# Cell division control protein 48 homolog D (ZEAMMB73_Zm00001d027707), Zea mays

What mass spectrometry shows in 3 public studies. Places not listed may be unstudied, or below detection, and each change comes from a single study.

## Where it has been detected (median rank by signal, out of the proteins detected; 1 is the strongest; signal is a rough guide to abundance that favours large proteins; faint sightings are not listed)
- root (Zea mays with Herbaspirillum seropedicae)	rank 180 of 1000 (1 study)
- embryo	rank 540 of 1700 (1 study)
- root	rank 830 of 2200 (1 study)
- callus	rank 850 of 1400 (1 study)

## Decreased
- callus induced from immature embryo (one month) vs immature embryo, in callus induced in culture from immature zygotic embryos of maize Tuxpeño VS-535 vs immature zygotic embryos of maize Tuxpeño VS-535: 1.8x (n=3)